## Bacillus subtilis aimA (Glutamate/serine transporter AimA) [Q45577]

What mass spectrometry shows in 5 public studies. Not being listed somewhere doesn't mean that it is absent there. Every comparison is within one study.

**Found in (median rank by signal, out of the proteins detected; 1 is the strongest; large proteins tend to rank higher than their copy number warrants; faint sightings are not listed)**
  cultured cells; rank 760 of 1700 (2 studies, 630 to 900)
  pellicle biofilm; rank 1400 of 2500 (1 study)

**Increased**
  3% ethanol (60 min) vs untreated, in Bacillus subtilis PY79 wild-type cells: 2× (n=3)
  3% ethanol (60 min) vs untreated, in stressosome deletion strain, in Bacillus subtilis PY79 cells with clean deletion of rsbRA-rsbS and all other stressosome components: 1.7× (n=3)
  3% ethanol (60 min) vs untreated, in rsbRA/rsbS stop-codon strain, in Bacillus subtilis PY79 cells with stop codons in rsbRA and rsbS and deletion of other stressosome components: 1.6× (n=3)

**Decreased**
  subtilin-induced IsaA production (2 h) vs non-induced, in crude membrane fraction of Bacillus subtilis 168 carrying pRAG3::isaA grown in LB medium: quantified only in non-induced (n=3)
  75 g/L surfactin (10 min) vs untreated, in Bacillus subtilis strain 168 (KM0) cells grown in mineral salt medium: 1.8× (n=3)
  20 h vs 8 h of biofilm growth, in pellicle biofilm of Bacillus subtilis NCIB 3610: 3.7× (n=3)
  32 h vs 8 h of biofilm growth, in pellicle biofilm of Bacillus subtilis NCIB 3610: 3.7× (n=3)